## Metabolite changes in human PC-3 prostate cancer cells after pulses of fluid shear stress (GC-MS)

To mimic the mechanical forces that circulating tumour cells face in the blood, suspended PC-3 prostate cancer cells were forced through a syringe and needle ten times. They were snap-frozen immediately and compared with cells kept in suspension without shear. The comparison captures metabolic responses within minutes of the stress.

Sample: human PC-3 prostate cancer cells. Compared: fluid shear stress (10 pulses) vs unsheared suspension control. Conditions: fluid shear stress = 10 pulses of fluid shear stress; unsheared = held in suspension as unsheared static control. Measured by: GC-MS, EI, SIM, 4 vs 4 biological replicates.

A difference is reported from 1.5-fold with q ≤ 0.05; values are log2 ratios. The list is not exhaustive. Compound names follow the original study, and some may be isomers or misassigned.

Of 92 compounds compared, 2 were higher and none lower in “fluid shear stress” than in “unsheared”.

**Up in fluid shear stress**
Hypoxanthine  +2.2
3-Phosphoglyceric acid  +1.0

Hypoxanthine rose most. It is formed when adenine nucleotides are broken down through IMP and inosine, so its rise fits increased ATP consumption. 3-Phosphoglyceric acid, a glycolytic intermediate, was also higher, but agreement between replicates in this panel was modest.